Protein changes in human HCT116 colorectal cancer cells after miR-497-5p mimic transfection

HCT116 colorectal cancer cells received a miR-497-5p mimic or a control mimic of the nematode microRNA cel-miR-39-3p, and whole-cell proteomes were compared 48 hours later. miR-497-5p shares its seed sequence with miR-195-5p and the wider miR-15 family, so the two are expected to repress overlapping sets of mRNAs. Both microRNAs are often lower in colorectal tumours.

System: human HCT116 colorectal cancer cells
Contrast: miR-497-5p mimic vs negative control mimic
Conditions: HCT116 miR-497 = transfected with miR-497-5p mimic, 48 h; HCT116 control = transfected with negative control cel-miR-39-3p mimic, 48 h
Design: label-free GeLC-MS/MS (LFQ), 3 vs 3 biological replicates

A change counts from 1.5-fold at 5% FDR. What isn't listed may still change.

Of 2553 proteins tested, 51 were higher and 78 lower in “HCT116 miR-497” than in “HCT116 control”.

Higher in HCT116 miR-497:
symbol,protein name,factor,replicates agreeing
MVP,Major vault protein,5.9x,3/3
HMGA2,High mobility group protein HMGI-C,4.5x,3/3
AKAP12,A-kinase anchor protein 12,3.9x,3/3
GSN,Gelsolin,3.4x,3/3
NUCKS1,Nuclear ubiquitous casein and cyclin-dependent kinase substrate 1,2.9x,3/3
ZC3HAV1L,Zinc finger CCCH-type antiviral protein 1-like,2.5x,3/3
SLC25A1,"Tricarboxylate transport protein, mitochondrial",2.4x,3/3
CLTB,Clathrin light chain B,2.2x,3/3
GNAI1/GNAO1/GNAT1/…,Guanine nucleotide-binding protein G(i) subunit alpha-1,2.2x,3/3
FECH,"Ferrochelatase, mitochondrial",2.1x,3/3
CLIC4,Chloride intracellular channel protein 4,2.1x,3/3
USP48,Ubiquitin carboxyl-terminal hydrolase 48,2.1x,2/2
FAH,Fumarylacetoacetase,2x,3/3
GLMN,Glomulin,2x,3/3
PDHX,"Pyruvate dehydrogenase protein X component, mitochondrial",1.9x,3/3
DSP,Desmoplakin,1.8x,3/3
NIPSNAP1,Protein NipSnap homolog 1,1.8x,3/3
PARVA,Alpha-parvin,1.8x,3/3
NDUFS3,"NADH dehydrogenase [ubiquinone] iron-sulfur protein 3, mitochondrial",1.7x,3/3
DECR1,"2,4-dienoyl-CoA reductase [(3E)-enoyl-CoA-producing], mitochondrial",1.7x,3/3
IGF2BP1,Insulin-like growth factor 2 mRNA-binding protein 1,1.7x,3/3
RRS1,Ribosome biogenesis regulatory protein homolog,1.7x,3/3
FN1,Fibronectin,1.7x,3/3
NDRG1,Protein NDRG1,1.7x,3/3
PLCG2,"1-phosphatidylinositol 4,5-bisphosphate phosphodiesterase gamma-2",1.7x,3/3
PITRM1,"Presequence protease, mitochondrial",1.7x,3/3
PLCB3,"1-phosphatidylinositol 4,5-bisphosphate phosphodiesterase beta-3",1.7x,3/3
COTL1,Coactosin-like protein,1.6x,3/3
PCK2/PCK1,"Phosphoenolpyruvate carboxykinase [GTP], mitochondrial",1.6x,3/3
EPHX1,Epoxide hydrolase 1,1.6x,3/3
RELA,Transcription factor p65,1.6x,3/3
ECH1,"Delta(3,5)-Delta(2,4)-dienoyl-CoA isomerase, mitochondrial",1.6x,3/3
NDUFV3,"NADH dehydrogenase [ubiquinone] flavoprotein 3, mitochondrial",1.6x,3/3
IDH1,Isocitrate dehydrogenase [NADP] cytoplasmic,1.6x,3/3
ECI1,"Enoyl-CoA delta isomerase 1, mitochondrial",1.6x,3/3
SULT1A1/SULT1A2,Sulfotransferase 1A1,1.6x,3/3
DDAH1,"N(G),N(G)-dimethylarginine dimethylaminohydrolase 1",1.6x,3/3
BCAT2,"Branched-chain-amino-acid aminotransferase, mitochondrial",1.6x,3/3
MARCKS,Myristoylated alanine-rich C-kinase substrate,1.5x,3/3
AKAP8L,A-kinase anchor protein 8-like,1.5x,3/3
CAT,Catalase,1.5x,3/3
FAM136A,Protein FAM136A,1.5x,3/3
UBXN7,UBX domain-containing protein 7,1.5x,3/3
HSD17B12,Very-long-chain 3-oxoacyl-CoA reductase,1.5x,3/3
KRT18/KRT35,"Keratin, type I cytoskeletal 18",1.5x,3/3
KRT8/GFAP,"Keratin, type II cytoskeletal 8",1.5x,3/3
S100A4,Protein S100-A4,1.5x,3/3
HDHD5,Haloacid dehalogenase-like hydrolase domain-containing 5,1.5x,3/3
ANXA3,Annexin A3,1.5x,3/3
PTER,N-acetyltaurine hydrolase,1.5x,3/3
PDXK,Pyridoxal kinase,1.5x,3/3

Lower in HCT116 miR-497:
gene,description,factor,replicates agreeing
TPX2,Targeting protein for Xklp2,4x,3/3
TYMS,Thymidylate synthase,3.6x,3/3
CCNB1,G2/mitotic-specific cyclin-B1,3.2x,2/2
UBE2S,Ubiquitin-conjugating enzyme E2 S,3x,3/3
RRM2,Ribonucleoside-diphosphate reductase subunit M2,2.7x,3/3
KIF2C,Kinesin-like protein KIF2C,2.7x,3/3
ABCF2,ATP-binding cassette sub-family F member 2,2.6x,3/3
RACGAP1,Rac GTPase-activating protein 1,2.5x,3/3
UBE2C,Ubiquitin-conjugating enzyme E2 C,2.3x,2/2
KIF11,Kinesin-like protein KIF11,2.3x,3/3
ERCC6L,DNA excision repair protein ERCC-6-like,2.2x,3/3
TOP2A,DNA topoisomerase 2-alpha,2.2x,3/3
HELLS,Lymphoid-specific helicase,2.2x,3/3
PBK,Lymphokine-activated killer T-cell-originated protein kinase,2.2x,3/3
H1-2,Histone H1.2,2.2x,3/3
MOV10,Helicase MOV-10,2.1x,3/3
SLC1A5,Neutral amino acid transporter B(0),2x,3/3
PRPSAP1,Phosphoribosyl pyrophosphate synthase-associated protein 1,2x,3/3
TIMELESS,Protein timeless homolog,2x,2/2
TUT1,Speckle targeted PIP5K1A-regulated poly(A) polymerase,2x,3/3
CHAF1B,Chromatin assembly factor 1 subunit B,1.9x,3/3
KIF21A,Kinesin-like protein KIF21A,1.9x,2/2
WDHD1,WD repeat and HMG-box DNA-binding protein 1,1.9x,3/3
VIM,Vimentin,1.8x,3/3
NCAPD2/FKBP4,Condensin complex subunit 1,1.8x,3/3
RRM1,Ribonucleoside-diphosphate reductase large subunit,1.8x,3/3
ADAM10,Disintegrin and metalloproteinase domain-containing protein 10,1.8x,3/3
FAHD2A/FAHD2B,"Oxaloacetate tautomerase FAHD2A, mitochondrial",1.8x,2/2
VPS4A,Vacuolar protein sorting-associated protein 4A,1.8x,2/2
UBE2T,Ubiquitin-conjugating enzyme E2 T,1.8x,3/3
KIFC1,Kinesin-like protein KIFC1,1.8x,3/3
TPM3,Tropomyosin alpha-3 chain,1.8x,3/3
CSDE1,Cold shock domain-containing protein E1,1.8x,3/3
HSPA1B/HSPA1A,Heat shock 70 kDa protein 1B,1.8x,3/3
ARHGDIA,Rho GDP-dissociation inhibitor 1,1.7x,3/3
BAZ1A,Bromodomain adjacent to zinc finger domain protein 1A,1.7x,3/3
ADSS2/ADSS1,Adenylosuccinate synthetase isozyme 2,1.7x,3/3
CA2,Carbonic anhydrase 2,1.7x,3/3
PDLIM5,PDZ and LIM domain protein 5,1.7x,3/3
GFPT1/GFPT2,Glutamine--fructose-6-phosphate aminotransferase [isomerizing] 1,1.7x,3/3
G3BP2,Ras GTPase-activating protein-binding protein 2,1.7x,3/3
DNMT1,DNA (cytosine-5)-methyltransferase 1,1.7x,3/3
RPLP2,Large ribosomal subunit protein P2,1.7x,3/3
TACC3,Transforming acidic coiled-coil-containing protein 3,1.7x,2/2
PSAT1,Phosphoserine aminotransferase,1.7x,3/3
ABCF1,ATP-binding cassette sub-family F member 1,1.7x,3/3
KPNA2,Importin subunit alpha-1,1.7x,3/3
MKI67,Proliferation marker protein Ki-67,1.7x,3/3
NOB1,RNA-binding protein NOB1,1.7x,3/3
ANAPC7,Anaphase-promoting complex subunit 7,1.7x,3/3
KIF4A/KIF4B/KIF6,Chromosome-associated kinesin KIF4A,1.7x,3/3
SRPRA,Signal recognition particle receptor subunit alpha,1.7x,3/3
SRPK1/SRPK3,SRSF protein kinase 1,1.7x,3/3
PABPC4/PABPC4L,Polyadenylate-binding protein 4,1.7x,3/3
BUB1B,Mitotic checkpoint serine/threonine-protein kinase BUB1 beta,1.7x,3/3
SPOUT1,28S rRNA (uridine-N(3))-methyltransferase,1.6x,3/3
MSH2,DNA mismatch repair protein Msh2,1.6x,3/3
NUP50,Nuclear pore complex protein Nup50,1.6x,3/3
FASN,Fatty acid synthase,1.6x,3/3
GPATCH4,G patch domain-containing protein 4,1.6x,2/2
DNAJA1,DnaJ homolog subfamily A member 1,1.6x,3/3
HGH1,Protein HGH1 homolog,1.6x,3/3
RPL35A,Large ribosomal subunit protein eL33,1.6x,3/3
CLUH/PCDHAC2,Clustered mitochondria protein homolog,1.6x,3/3
UBE2V1,Ubiquitin-conjugating enzyme E2 variant 1,1.6x,3/3
TBCD,Tubulin-specific chaperone D,1.6x,3/3
HECTD1,E3 ubiquitin-protein ligase HECTD1,1.6x,3/3
H1-4/H1-1/H1-6,Histone H1.4,1.6x,3/3
TAF15,TATA-binding protein-associated factor 2N,1.6x,3/3
LIG1,DNA ligase 1,1.5x,3/3
SPTLC1,Serine palmitoyltransferase 1,1.5x,3/3
SLBP,Histone RNA hairpin-binding protein,1.5x,3/3
NLRP2,"NACHT, LRR and PYD domains-containing protein 2",1.5x,3/3
H4C1,Histone H4,1.5x,3/3
NCAPG,Condensin complex subunit 3,1.5x,3/3
UCK2,Uridine-cytidine kinase 2,1.5x,3/3
NOP53,Ribosome biogenesis protein NOP53,1.5x,3/3
EIF4G1,Eukaryotic translation initiation factor 4 gamma 1,1.5x,3/3

Mitotic and S-phase proteins drop together, including TPX2, cyclin B1, KIF2C, UBE2C, KIF11, RRM1, RRM2 and thymidylate synthase. This suggests fewer cells in S and G2/M, so many of these decreases need not be direct targets. The increases, led by major vault protein, HMGA2, AKAP12 and gelsolin, overlap closely with those seen after miR-195-5p, as expected from the shared seed.